Title: Uncharacterized protein (MOB2) in Gallus gallus

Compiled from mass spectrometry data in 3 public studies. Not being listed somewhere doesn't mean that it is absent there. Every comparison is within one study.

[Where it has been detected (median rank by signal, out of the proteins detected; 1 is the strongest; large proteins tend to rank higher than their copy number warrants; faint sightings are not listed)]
brain — #2800 of 6300 (1 study)
bursa of Fabricius (Gallus gallus with Reticuloendotheliosis virus) — #3300 of 5600 (1 study)
chondrogenic micromass culture — #3400 of 5900 (1 study)

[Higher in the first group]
day 15 vs day 1 of chondrogenic culture [chondrogenic micromass cultures from chicken embryonic limb bud chondroprogenitor cells]: 2.2× (n=3)
day 6 vs day 1 of chondrogenic culture [chondrogenic micromass cultures from chicken embryonic limb bud chondroprogenitor cells]: 2.1× (n=3)